**Homo sapiens PCDH7 – Protocadherin-7**

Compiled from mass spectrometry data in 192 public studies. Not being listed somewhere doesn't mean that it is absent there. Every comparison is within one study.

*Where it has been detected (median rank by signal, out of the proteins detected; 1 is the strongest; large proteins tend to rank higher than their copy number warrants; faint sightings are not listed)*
- thoracic aorta | no. 1300 of 6800 (1 study)
- hippocampal graft (Homo sapiens with Mus musculus) | no. 1400 of 7600 (1 study)
- iPSC-derived cardioids | no. 1200 of 4600 (1 study)
- LNCaP AI cells | no. 1500 of 6700 (1 study)
- cerebrospinal fluid | no. 670 of 1200 (8 studies, middle half 610 to 800)
- iPSC-derived retinal pigment epithelium | no. 1900 of 7600 (1 study)
- pericytes (Homo sapiens with Severe acute respiratory syndrome coronavirus 2) | no. 1800 of 6500 (1 study)
- pericytes (Homo sapiens with Human immunodeficiency virus 1 with Severe acute respiratory syndrome coronavirus 2) | no. 1800 of 6500 (1 study)
- 1BR3-hTERT cells | no. 2000 of 7400 (1 study)
- prefrontal cortex | no. 2300 of 8500 (1 study)
- mural thrombus | no. 1000 of 1700 (1 study)
- iPSC-derived cortical neurons | no. 1700 of 4600 (1 study)
- HPAC cells | no. 2000 of 6100 (1 study)
- pericytes | no. 2100 of 6500 (1 study)
- iPSC-derived cardiomyocytes | no. 1800 of 4900 (2 studies, 820 to 2900)
- temporal cortex | no. 1900 of 4800 (2 studies, 1800 to 2000)
- infrarenal aorta | no. 1300 of 2300 (1 study)
- motor cortex | no. 1500 of 3000 (1 study)
- RD cells | no. 2400 of 7700 (2 studies, 1300 to 3500)
- CA1 region of hippocampus | no. 2000 of 5300 (1 study)
- retinal pigment epithelium | no. 2400 of 7100 (1 study)
- Ewing sarcoma cells | no. 2400 of 7300 (1 study)
- A673 cells | no. 2200 of 5900 (2 studies, 1600 to 2800)
- hippocampus | no. 1900 of 4200 (3 studies, 670 to 2900)
- brain organoids (Homo sapiens with Oropouche virus) | no. 2100 of 5200 (1 study)
- entorhinal cortex | no. 2000 of 4800 (1 study)
- perirhinal cortex | no. 2100 of 4900 (1 study)
- Flp-In T-REx 293 cells | no. 2700 of 8300 (1 study)
- temporal lobe | no. 1800 of 3800 (1 study)
- MEL202 R625G-DEG cells | no. 2800 of 7900 (1 study)
- iPSC-derived cardiac cells | no. 2600 of 6800 (1 study)
- carotid artery | no. 1500 of 2200 (1 study)
- iris | no. 1700 of 2800 (1 study)
- hESC-derived organoids | no. 2700 of 7200 (1 study)
- stem cell-derived islets | no. 2200 of 4700 (1 study)
- ovarian tumor | no. 2600 of 6400 (1 study)
- occipital cortex | no. 2000 of 3800 (1 study)
- cardiac organoids | no. 2400 of 5200 (2 studies, 1900 to 2900)
- DKFZ-BT40 cells | no. 2700 of 5600 (1 study)
- cerebral cortex | no. 2700 of 5500 (4 studies, 2400 to 3000)
- DKFZ-BT66 cells | no. 2700 of 5700 (1 study)
- hepatic progenitor cells | no. 2100 of 3400 (1 study)
- white matter | no. 3000 of 6900 (1 study)
- iPSC-derived dopaminergic neurons | no. 3400 of 8800 (1 study)
- T-REx-293 cells | no. 3700 of 8900 (1 study)
- skeletal muscle | no. 2800 of 5100 (1 study)
- WM239A cells | no. 3300 of 7200 (1 study)
- NCI-H1568 cells | no. 3300 of 7200 (1 study)
- hepatocyte-like cells | no. 2300 of 3300 (1 study)
- premotor cortex | no. 2400 of 3700 (1 study)
- frontal cortex | no. 2600 of 4100 (3 studies, 1700 to 3500)
- blastocyst | no. 3100 of 5800 (1 study)
- iPSC-derived neural cells | no. 3800 of 8300 (1 study)
- HEK293 cells | no. 3400 of 6900 (12 studies, middle half 2900 to 4000)
- carotid atherosclerotic plaque | no. 2800 of 4400 (1 study)
- induced hepatocytes | no. 3200 of 5900 (1 study)
- SCaBER cells | no. 3100 of 5400 (1 study)
- brain | no. 3100 of 5100 (3 studies, 1900 to 3900)
- tumor | no. 3500 of 6200 (1 study)
- SU.86.86 cells | no. 3900 of 7900 (1 study)
- melanoma | no. 3900 of 7400 (2 studies, 2800 to 4900)
- iPSC-derived neurons | no. 3900 of 7500 (2 studies, 3400 to 4400)
- germinal vesicle oocytes | no. 3600 of 6000 (1 study)
- choroid plexus organoids | no. 3700 of 6300 (1 study)
- left ventricle | no. 3900 of 6700 (2 studies, 3200 to 4600)
- iPSC-derived astrocytes | no. 4000 of 6900 (2 studies)
- Flp-In 293 cells | no. 4300 of 7700 (1 study)
- myocardium | no. 3900 of 6000 (1 study)
- TIG-3 cells | no. 4100 of 6700 (1 study)
- 293T cells | no. 4400 of 7600 (1 study)
- foreskin fibroblasts | no. 4800 of 9000 (1 study)
- Huh7 cells | no. 4400 of 7400 (1 study)
- 293T cells (Homo sapiens with Severe acute respiratory syndrome coronavirus 2) | no. 4400 of 7600 (1 study)
- 2-cell embryo | no. 4200 of 6100 (1 study)
- embryonic stem cells | no. 5200 of 9000 (1 study)
- AsPC-1 cells | no. 4600 of 6700 (1 study)
- IMR-90 cells | no. 4800 of 7500 (1 study)
- Caco-2 cells | no. 4800 of 7400 (1 study)
- BT-549 cells | no. 4700 of 7000 (1 study)
- placenta barrier model | no. 4800 of 7200 (1 study)
- Caco-2 cells (Homo sapiens with Severe acute respiratory syndrome coronavirus 2) | no. 4900 of 7400 (1 study)
- lentoid bodies | no. 5300 of 8700 (1 study)
- SUM159PT cells | no. 4900 of 7200 (1 study)
- 22Rv1 cells | no. 5000 of 7300 (1 study)
- HEK293T cells | no. 5000 of 7400 (8 studies, middle half 3700 to 5400)
- cerebral organoids | no. 5100 of 7500 (3 studies, 3400 to 5200)
- cholangiocytes | no. 5200 of 7500 (1 study)
- NCI-H2030 cells | no. 5300 of 7900 (1 study)
- head and neck squamous cell carcinoma tumor | no. 5900 of 9200 (1 study)
- BT-20 cells | no. 5600 of 8100 (1 study)
- embryoid bodies | no. 6300 of 9500 (1 study)
- induced pluripotent stem cells | no. 6700 of 9600 (1 study)

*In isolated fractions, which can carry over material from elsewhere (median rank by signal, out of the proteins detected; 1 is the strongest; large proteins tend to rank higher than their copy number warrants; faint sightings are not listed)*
- pancreatic stellate cells, cell surface | no. 81 of 1800 (1 study)
- PANC-1 cells, cell surface | no. 120 of 1400 (1 study)
- AsPC-1 cells, culture medium | no. 190 of 1300 (1 study)
- HaCaT cells, cell surface | no. 180 of 1100 (1 study)
- pancreatic cancer cell lines, culture medium | no. 230 of 1800 (1 study)
- T128 cells, cell surface | no. 330 of 2800 (1 study)
- iPSC-derived motor neurons, synaptosomes | no. 460 of 3300 (1 study)
- HIPEC cells, extracellular vesicles | no. 390 of 2200 (1 study)
- HEK293T cells, culture medium | no. 330 of 1600 (1 study)
- BxPC-3 cells, culture medium | no. 510 of 2600 (1 study)
- keratinocytes, culture medium | no. 430 of 1600 (1 study)
- iPSC-derived cardiomyocytes, culture medium | no. 430 of 1500 (1 study)
- HIPEC cells, extracellular vesicles (Homo sapiens with Human betaherpesvirus 5) | no. 600 of 2300 (1 study)
- HEK293T cells, extracellular vesicles | no. 760 of 3400 (2 studies, 670 to 850)
- HEK293T cells, microsomes | no. 1200 of 5600 (1 study)

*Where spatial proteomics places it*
- plasma membrane | Flp-In 293 cells, fibroblasts, HEK293 cells, iNeurons
- nucleus (UniProt gives cell membrane) | NCI-H727 cells

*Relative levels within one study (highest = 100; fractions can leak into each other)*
- pancreas cancer cell lines 100, autonomic ganglia cancer cell lines 88, upper aerodigestive tract cancer cell lines 77, esophagus cancer cell lines 45, down to haematopoietic and lymphoid cancer cell lines 10
- MCF7 cells 100, HCC70 cells 72, HCC1954 cells 71, BT-549 cells 54, down to LCC2 cells 25
- CAL-33 cells 100, SK-N-AS cells 43, HEK293T cells 21
- HPAC cells 100, AsPC-1 cells 17

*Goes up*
- ITM2B knockdown vs control [migrasomes purified from human 786-O renal carcinoma cells]: 1.7-fold (n=3)
- doxycycline-induced EWSR1-FLI1 knockdown vs untreated [human A673 Ewing sarcoma cells with doxycycline-inducible EWSR1-FLI1 shRNA]: 2.4-fold (n=3)
- interferon gamma vs untreated [cultured human brain endothelial cells]: 5.8-fold (n=3)
- doxycycline-induced EWSR1-FLI1 knockdown vs untreated [human CHLA-10 Ewing sarcoma cells with doxycycline-inducible EWSR1-FLI1 shRNA]: 1.6-fold (n=3)
- 1% O2 vs 20% O2 for 7 days [primary human coronary artery endothelial cells cultured for 7 days]: quantified only in 1% O2 (n=5)
- cortical organoids (IDMA medium) vs undifferentiated iPSCs [10-week cortical organoids differentiated from human induced pluripotent stem cells vs human induced pluripotent stem cells (UCLiOO017-A-1 line)]: quantified only in IDMA organoid (n=3)
- 14 days of differentiation (PBS) vs undifferentiated [human neural stem cells differentiated in culture for 14 days vs human neural stem cells in culture]: 4.6-fold (n=3)
- embryoid body differentiation vs undifferentiated stem cells [embryoid bodies differentiated from human H9 embryonic stem cells vs human H9 embryonic stem cells]: 1.4-fold (n=3)
- chronic heat stress 39 °C for 1 day vs 37 °C, wild type [human HEK293T cells]: 1.5-fold (n=3)
- chronic heat stress 39 °C for 4 days vs 37 °C, wild type [human HEK293T cells]: 2.1-fold (n=3)
- chronic heat stress 39 °C for 4 days vs 37 °C, Hsp90α knockout [human HEK293T cells]: 2.1-fold (n=3)
- cPDS vs untreated [human HEK293T cells]: 2.7-fold (n=5)
- DMAG-17 (3 days) vs untreated [proliferative early-passage human IMR90 lung fibroblasts]: 1.5-fold (n=3)
- induced hepatocytes vs iPSCs, both control [induced hepatocytes differentiated from human iPSCs in culture vs human induced pluripotent stem cells]: 7.2-fold (n=5)
- Ngn2-induced neurons (18 days) vs hiPSCs [human hiPSC-derived Ngn2-induced neurons vs human hiPSCs]: 5.5-fold (n=2)
- day 7 of neuronal induction vs undifferentiated iPSCs [human iPSC-derived cells carrying doxycycline-inducible NGN2, cultured feeder-free]: quantified only in Day 7 neurons (n=3)
- day 14 of neuronal induction vs undifferentiated iPSCs [human iPSC-derived cells carrying doxycycline-inducible NGN2, cultured feeder-free]: quantified only in Day 14 neurons (n=3)
- pro-fibrotic conditions (no bFGF, higher seeding density) vs control (bFGF) [decellularized extracellular matrix deposited by iPSC-derived cardiac fibroblasts]: 2.3-fold (n=3)
- passage 0 vs day 17 of differentiation [human induced pluripotent stem cells differentiated into keratinocytes in culture]: 1.8-fold (n=5)
- day 14 of neuronal differentiation vs undifferentiated iPSCs [human KOLF2.1J iPSCs differentiated into neurons in culture]: 3.4-fold (n=5)
- day 21 of neuronal differentiation vs undifferentiated iPSCs [human KOLF2.1J iPSCs differentiated into neurons in culture]: 5.9-fold (n=5)
- day 28 of neuronal differentiation vs undifferentiated iPSCs [human KOLF2.1J iPSCs differentiated into neurons in culture]: 8.1-fold (n=5)
- day 4 of differentiation vs day 0 iPSCs [human Ff-I01 iPSCs differentiated into hepatocyte-like cells in 2D culture]: 2.1-fold (n=2)
- day 7 of differentiation vs day 0 iPSCs [human Ff-I01 iPSCs differentiated into hepatocyte-like cells in 2D culture]: 5.6-fold (n=3)
- day 9 of differentiation vs day 0 iPSCs [human Ff-I01 iPSCs differentiated into hepatocyte-like cells in 2D culture]: 8.5-fold (n=3)
- day 11 of differentiation vs day 0 iPSCs [human Ff-I01 iPSCs differentiated into hepatocyte-like cells in 2D culture]: 13-fold (n=3); this study has 2 more such comparisons
- interferon gamma vs untreated [cultured human kidney endothelial cells]: 10-fold (n=3)
- differentiation day 3 (72 h) vs proliferating myoblasts (day -1) [immortalized human KM155C25 skeletal muscle satellite cells]: 1.7-fold (n=3)
- differentiation day 4 (96 h) vs proliferating myoblasts (day -1) [immortalized human KM155C25 skeletal muscle satellite cells]: 1.9-fold (n=3)
- A-83-01 vs no inhibitor, both with TGFb [human LX2 hepatic stellate cells]: 2.5-fold (n=3)
- 25% cell-free amniotic fluid vs none, both with TGFb [human LX2 hepatic stellate cells]: 1.7-fold (n=3)
- long-term estrogen-deprived (LTED) cells in their own estrogen-free medium vs parental cells in normal medium [human MCF7 breast cancer cells]: quantified only in LTED (n=3)
- long-term estrogen deprivation vs parental regular medium [human MCF7 breast cancer cells]: 5.8-fold (n=3)
- day 10 vs day 1 of differentiation, without IGF1 [primary human myotubes differentiated in culture from skeletal muscle myoblasts in serum-free medium]: 1.9-fold (n=4)
- day 10 vs day 1 of differentiation, with IGF1 [primary human myotubes differentiated in culture from skeletal muscle myoblasts in serum-free medium]: 1.9-fold (n=4)
- IFN-γ (24 h) vs no IFN-γ, both with negative control siRNA [human NCI-H1944 lung adenocarcinoma cells]: 1.4-fold (n=3)
- IFN-γ (24 h) vs no IFN-γ, both with PTP4A1 siRNA [human NCI-H1944 lung adenocarcinoma cells]: 1.4-fold (n=3)
- RMC-7977 (24 h) vs DMSO [human PANC-1 pancreatic cancer cells]: 1.9-fold (n=3)
- RMC-7977 (168 h) vs DMSO [human PANC-1 pancreatic cancer cells]: 2.4-fold (n=3)
- day 3 vs day 0 of neuronal induction, 2D culture [human ReNcell neural stem cells differentiated into neurons]: 3.1-fold (n=2)
- day 8 vs day 0 of neuronal induction, 2D culture [human ReNcell neural stem cells differentiated into neurons]: 5.9-fold (n=2)
- day 18 vs day 0 of neuronal induction, 2D culture [human ReNcell neural stem cells differentiated into neurons]: 4.5-fold (n=2)
- day 3 vs day 0 of neuronal induction, 3D culture [human ReNcell neural stem cells differentiated into neurons]: 2.7-fold (n=2); this study has 2 more such comparisons
- 10 µM TCBPA vs DMSO (8 days) [in vitro differentiated human SGBS adipocytes]: 1.7-fold (n=4)
- doxycycline-induced EWSR1-FLI1 knockdown vs untreated [human SK-ES-1 Ewing sarcoma cells with doxycycline-inducible EWSR1-FLI1 shRNA]: 3.9-fold (n=3)
- MPP8 knockout vs non-targeting control [human SK-N-BE2 neuroblastoma cells expressing Cas9]: quantified only in MPP8 knockout (n=3)

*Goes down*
- microsatellite stable colorectal cancer vs healthy colon [newly synthesized secreted proteins in culture medium of patient-derived colon organoids]: 17-fold (n=3)
- BI03058451 (1 µM, 24 h) vs DMSO [human HEK293 cells]: 1.6-fold (n=3)
- cycloheximide (100 µg/ml, 24 h) vs DMSO [human HEK293 cells]: 1.5-fold (n=3)
- CC-885 (1 µM, 24 h) vs DMSO [human HEK293 cells]: 1.6-fold (n=3)
- COX6B1 knockout vs wild type [human HEK293 cells]: 1.5-fold (n=3)
- SDHA knockout vs control [human HEK293 cells]: 1.7-fold (n=3)
- hypoxia (1% O2, 1 week) vs normoxia (21% O2) [human HEK293 wild-type cells]: 2.6-fold (n=3)
- doxycycline-induced SPG7 E409Q vs uninduced (DMSO) [human HEK cells with inducible His-tagged SPG7]: 1.9-fold (n=5)
- NDUFA8 knockout vs wild type [human HEK293T cells]: 1.7-fold (n=3)
- NDUFS6 knockout vs wild type [human HEK293T cells]: 1.6-fold (n=3)
- HNF4A DNA-binding domain deletion vs wild type, at day 9 [hepatic progenitor cells (day 9 of differentiation) derived from human embryonic stem cells]: quantified only in Day 9 WT (n=4)
- HNF4A SUMO consensus motif mutant (K365R, D367A) vs wild type, at day 9 [hepatic progenitor cells (day 9 of differentiation) derived from human embryonic stem cells]: 3.7-fold (n=4)
- HNF4A DNA-binding domain deletion vs wild type, at day 16 [immature hepatocytes (day 16 of differentiation) derived from human embryonic stem cells]: quantified only in Day 16 WT (n=4)
- replicative senescent vs proliferative, both ATP-supplemented [NP-40-insoluble fraction of human IMR90 lung fibroblasts]: 1.6-fold (n=4)
- hydrogen peroxide (2 h, lysed 24 h later) vs untreated [proliferative early-passage human IMR90 lung fibroblasts]: quantified only in untreated (n=3)
- JC polyomavirus infection (day 21) vs mock infection [small extracellular vesicles from the supernatant of human iPSC-derived astrocytes]: 1.7-fold (n=4)
- JC polyomavirus infection (day 28) vs mock infection [small extracellular vesicles from the supernatant of human iPSC-derived astrocytes]: 1.5-fold (n=4)
- day 3 of neuronal differentiation vs undifferentiated iPSCs [human KOLF2.1J iPSCs differentiated into neurons in culture]: 4.4-fold (n=5)
- day 7 of neuronal differentiation vs undifferentiated iPSCs [human KOLF2.1J iPSCs differentiated into neurons in culture]: 2-fold (n=5)
- apical-out suspension culture vs Matrigel culture, both in differentiation medium for 6 days [human jejunal enteroids derived from adult stem cells]: quantified only in Matrigel enteroids (n=4)
- large cell neuroendocrine carcinoma vs adenocarcinoma [early-stage non-small cell lung cancer tumours]: 1.6-fold (n=10)
- doxycycline-induced CTTN knockdown vs uninduced [Mel-167 circulating melanoma tumor cell line with doxycycline-inducible CTTN shRNA]: 2.1-fold (n=3)
- BCL2 inhibitor (72 h) vs DMSO [human high-grade serous ovarian cancer cells]: 2-fold (n=3)
- MEK inhibitor (72 h) vs DMSO [human high-grade serous ovarian cancer cells]: 2.5-fold (n=3)
- 500 nM brequinar (7 days) vs DMSO [human PaTu-8902 pancreatic cancer cells]: 1.6-fold (n=3)
- 5 uM brequinar (7 days) vs DMSO [human PaTu-8902 pancreatic cancer cells]: 4.3-fold (n=3)
- STAU1 knockdown vs control [human RD embryonal rhabdomyosarcoma cells]: 12-fold (n=3)
- doxycycline-induced EWSR1-FLI1 knockdown vs untreated [human RD-ES Ewing sarcoma cells with doxycycline-inducible EWSR1-FLI1 shRNA]: 2.2-fold (n=3)
- 12 h after enzymatic dissociation vs undissociated monolayer [human induced pluripotent stem cell-derived retinal pigment epithelium monolayers]: 1.7-fold (n=3)

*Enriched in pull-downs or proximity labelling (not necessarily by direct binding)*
- FLAG-SPSB1 pull-down vs empty vector pull-down [anti-FLAG pull-downs from human 293FT cells]: quantified only in SPSB1 bait (n=4)
- biotin-labelled surface pull-down vs no-biotin control [surface-biotinylated proteins from immortalized human astrocyte cell line]: quantified only in Astro biotin (n=3)
- anti-PD-L1 proximity biotinylation pull-down vs IgG1 isotype control [streptavidin pull-downs of surface proximity-biotinylated proteins from human BLM melanoma cells]: 3-fold (n=3)
- Kir2.1 wild-type BioID vs transmembrane control BioID [BirA*-FLAG bait BioID streptavidin pull-downs from human Flp-In T-REx 293 cells]: quantified only in Kir2.1 WT (n=3)
- Kir2.1 Δ314-315 mutant BioID vs transmembrane control BioID [BirA*-FLAG bait BioID streptavidin pull-downs from human Flp-In T-REx 293 cells]: quantified only in Kir2.1 mutant (n=3)
- EPHB6-BirA*-FLAG pull-down vs YFP-BirA*-FLAG control [streptavidin pull-downs from human Flp-In T-REx HEK293 cells expressing BirA* fusion proteins, treated with tetracycline and biotin]: quantified only in EPHB6 bait (n=3)
- TurboID-CFTR WT pull-down vs non-transfected cells [streptavidin pull-downs of biotinylated proteins from human HEK293 cells]: quantified only in TurboID-CFTR WT (n=4)
- LYN-miniTurbo pull-down vs GFP-miniTurbo, both DMSO [streptavidin pull-downs of miniTurbo proximity labelling in human Flp-In T-REx 293 cells]: 10-fold (n=3)
- TurboID-TMEM192 vs cytosolic TurboID-NES, both after starvation and replenishment [streptavidin pull-downs of biotinylated proteins from human Flp-In T-REx 293 cells expressing TurboID fusions]: 180-fold (n=3)
- biotinylated glycoproteins vs non-biotinylated background, parental cells [cell surface of human 293T cells]: 610-fold (n=4)
- biotinylated glycoproteins vs non-biotinylated background, TECPR2 mutant cells [cell surface of human 293T cells]: 810-fold (n=4)
- miniTurbo-CSNK1G1 (30 min biotin) vs miniTurbo-V5 alone (60 min biotin) [streptavidin pull-downs from human HEK293T cells]: quantified only in CK1γ1 bait (n=3)
- ALMS1-sfGFP pull-down vs untagged control pull-down [anti-GFP pull-downs from human HEK293T cells]: 2.9-fold (n=7)
- EPHA2-BirA*-FLAG BioID vs YFP-BirA*-FLAG control [streptavidin pull-downs from human HEK293 T-REx cells expressing BirA*-FLAG fusions, induced with tetracycline and treated with biotin]: quantified only in EPHA2 BioID (n=3)
- BirA-alpha-catenin pull-down vs BirA empty vector [streptavidin pull-downs from human HLF hepatocellular carcinoma cells expressing doxycycline-induced BirA-tagged proteins]: quantified only in BirA-CTNNA1 (n=3)
- TLR7 probe vs IgG control [streptavidin pull-downs of cell-surface proximity-labelled human MEL562 melanoma cells]: quantified only in TLR7 probe (n=3)
- Ac4GalNAz-labelled pull-down vs vehicle (DMSO) pull-down [streptavidin pull-downs of newly synthesized extracellular matrix proteins from human NCI-H358 lung carcinoma cell tumoroids]: quantified only in tumoroid Ac4GalNAz (n=4)
- biotin-labelled surface pull-down vs no-biotin control [surface-biotinylated proteins from human U-87 MG glioblastoma cells]: quantified only in U87 biotin (n=3)

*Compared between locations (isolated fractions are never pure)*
- late vs early endosomes, infected without amphotericin B [Homo sapiens A549 cells]: 1.9-fold lower (n=3)
- isolated cerebral vessels vs bulk cortical tissue [cortical brain tissue of healthy adult humans]: 6.9-fold lower (n=4)
- extracellular vesicles vs input CSF [Homo sapiens cerebrospinal fluid]: quantified only in input CSF (n=2, technical repeats)
- foreskin fibroblasts vs H9 embryonic stem cells [Homo sapiens]: 1.3-fold higher (n=3)
- microsomes vs cell lysate [human HEK293T cells expressing cleavable epitope-tagged SEC61b]: 1.7-fold higher (n=3)
- extracellular vesicles vs whole cell lysate [Homo sapiens trophectoderm stem cells]: 18-fold higher (n=6)

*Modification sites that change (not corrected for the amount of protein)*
- K917 ubiquitination (GlyGly-lysine) (O60245): TRAF7 knockdown vs GFP shRNA control [human meningeal cells derived from primary cells, cultured in vitro]: 2.3-fold lower (n=3)
- S1000 phosphorylation (O60245): SARS-CoV-2 infection (24 h) vs mock [human A549-ACE2 cells]: 1.7-fold lower (n=3)
- S1000 phosphorylation (O60245): 10% serum (10 min) vs untreated [human HaCaT cells]: 2.8-fold lower (n=4)
- S1000 phosphorylation (O60245): 10% serum (10 min) vs untreated [human ML-1 cells]: 2.1-fold lower (n=4)
- S1000 phosphorylation (O60245): vvDD-IL2 vaccinia virus infection vs mock [human PANC-1 pancreatic carcinoma cells]: 1.4-fold higher (n=4)
- S1000 phosphorylation (O60245): DYRK1A(WT)-SFB overexpression vs parental [human RPE-1 retinal pigment epithelial cells]: 5.7-fold higher (n=4)
- S1000 phosphorylation (O60245): kinase-dead DYRK1A(K188R)-SFB vs wild-type DYRK1A-SFB overexpression [human RPE-1 retinal pigment epithelial cells]: 4.4-fold lower (n=4)
- S1000 and/or S1011 phosphorylation (O60245): 14H SGK inhibitor vs DMSO, both with IGF1 [human HEK293 cells]: 1.4-fold lower (n=3)
- S1011 phosphorylation (O60245): 10% serum (10 min) vs untreated [human cardiac myocytes (HCM) in culture]: 1.8-fold lower (n=4)
- S1011 phosphorylation (O60245): MRTX1257 (24 h) vs DMSO [human NCI-H358 lung cancer cells]: 1.4-fold higher (n=4)
- S1011 phosphorylation (O60245): MRTX1257 (72 h) vs DMSO [human NCI-H358 lung cancer cells]: 1.5-fold higher (n=4)
- S1011 phosphorylation (O60245): 10% serum (10 min) vs untreated [human ML-1 cells]: 1.5-fold lower (n=4)
- S1011 phosphorylation (O60245): DYRK1B-SFB overexpression (doxycycline, 36 h) vs DYRK1B control line [human RPE1 epithelial cells]: 1.4-fold higher (n=2)
- S1011 phosphorylation (O60245): DYRK1A(WT)-SFB overexpression vs parental [human RPE-1 retinal pigment epithelial cells]: 5.7-fold higher (n=4)
- S1011 phosphorylation (O60245): kinase-dead DYRK1A(K188R)-SFB vs wild-type DYRK1A-SFB overexpression [human RPE-1 retinal pigment epithelial cells]: 4.4-fold lower (n=4)
- S1011 phosphorylation (O60245): 2 µM rosiglitazone vs solvent control [differentiated human SGBS adipocytes at day 12]: 8.8-fold lower (n=4)
- S1011 phosphorylation (O60245): differentiated adipocytes (solvent) vs preadipocytes [differentiated human SGBS adipocytes at day 12 vs human SGBS preadipocytes]: 15-fold higher (n=4)
- S664 phosphorylation (H0YAH0): 1 day vs 0 min of differentiation [human pluripotent stem cells differentiating into cerebral organoids]: 1.5-fold lower (n=4)
- S664 phosphorylation (H0YAH0): 4 days vs 0 min of differentiation [human pluripotent stem cells differentiating into cerebral organoids]: 2.3-fold lower (n=4)
- S664 phosphorylation (H0YAH0): 8 days vs 0 min of differentiation [human pluripotent stem cells differentiating into cerebral organoids]: 1.4-fold lower (n=4)
- S679 phosphorylation (H0YAH0): 1 day vs 0 min of differentiation [human pluripotent stem cells differentiating into cerebral organoids]: 1.5-fold lower (n=4)
- S679 phosphorylation (H0YAH0): 4 days vs 0 min of differentiation [human pluripotent stem cells differentiating into cerebral organoids]: 2.4-fold lower (n=4)
- S701 phosphorylation (H0YAH0): 1 day vs 0 min of differentiation [human pluripotent stem cells differentiating into cerebral organoids]: 1.4-fold lower (n=4)
- S701 phosphorylation (H0YAH0): 4 days vs 0 min of differentiation [human pluripotent stem cells differentiating into cerebral organoids]: 2-fold lower (n=4)
- S867 phosphorylation (H0YAH0): 8 days vs 0 min of differentiation [human pluripotent stem cells differentiating into cerebral organoids]: 1.6-fold higher (n=4)
- S966 phosphorylation (O60245): cisplatin for 24 h vs untreated, V5 control cells [human OVCAR5 ovarian cancer cells]: 2.1-fold lower (n=4)
- S966 phosphorylation (O60245): cisplatin for 24 h vs untreated, V5-CT45 cells [human OVCAR5 ovarian cancer cells]: 2-fold lower (n=4)
- S974 phosphorylation (O60245): 10% serum (10 min) vs untreated [human cardiac myocytes (HCM) in culture]: 1.6-fold lower (n=4)
- S974 phosphorylation (O60245): MRTX1257 (24 h) vs DMSO [human NCI-H358 lung cancer cells]: 1.3-fold higher (n=4)
- S974 phosphorylation (O60245): MRTX1257 (72 h) vs DMSO [human NCI-H358 lung cancer cells]: 1.8-fold higher (n=4)
- S974 phosphorylation (O60245): 10% serum (10 min) vs untreated [human HaCaT cells]: 1.8-fold lower (n=4)
- S974 phosphorylation (O60245): DYRK1A(WT)-SFB overexpression vs parental [human RPE-1 retinal pigment epithelial cells]: 4.1-fold higher (n=4)
- S974 phosphorylation (O60245): kinase-dead DYRK1A(K188R)-SFB vs wild-type DYRK1A-SFB overexpression [human RPE-1 retinal pigment epithelial cells]: 3.8-fold lower (n=4)
- S974 phosphorylation (O60245): 2 µM rosiglitazone vs solvent control [differentiated human SGBS adipocytes at day 12]: quantified only in rosiglitazone (n=4)
- S974 phosphorylation (O60245): differentiated adipocytes (solvent) vs preadipocytes [differentiated human SGBS adipocytes at day 12 vs human SGBS preadipocytes]: quantified only in preadipocytes (n=4)
- S982 phosphorylation (O60245): cisplatin for 24 h vs untreated, V5 control cells [human OVCAR5 ovarian cancer cells]: 3.5-fold higher (n=4)
- S989 phosphorylation (O60245): SARS-CoV-2 infection (24 h) vs mock [human A549-ACE2 cells]: 1.5-fold lower (n=3)
- S989 phosphorylation (O60245): MRTX1257 (72 h) vs DMSO [human NCI-H358 lung cancer cells]: 2-fold higher (n=4)
- S989 phosphorylation (O60245): long-term estrogen-deprived (LTED) cells in their own estrogen-free medium vs parental cells in normal medium [human MCF7 breast cancer cells]: 6.1-fold higher (n=3)
- S989 phosphorylation (O60245): DYRK1B-SFB overexpression (doxycycline, 36 h) vs DYRK1B control line [human RPE1 epithelial cells]: 1.5-fold lower (n=2)
- S989 phosphorylation (O60245): 2 µM rosiglitazone vs solvent control [differentiated human SGBS adipocytes at day 12]: 4.9-fold lower (n=4)
- S989 phosphorylation (O60245): differentiated adipocytes (solvent) vs preadipocytes [differentiated human SGBS adipocytes at day 12 vs human SGBS preadipocytes]: 68-fold higher (n=4)
- S998 phosphorylation (O60245): DYRK1B-SFB overexpression (doxycycline, 36 h) vs DYRK1B control line [human RPE1 epithelial cells]: 1.8-fold higher (n=2)
- T1013 phosphorylation (O60245): 2 µM rosiglitazone vs solvent control [differentiated human SGBS adipocytes at day 12]: 11-fold lower (n=4)
- Y948 phosphotyrosine (O60245): ETC-159 (56 h) vs vehicle [orthotopic xenograft tumours of human HPAF-II pancreatic cancer cells in NSG mice]: 1.7-fold lower (n=5)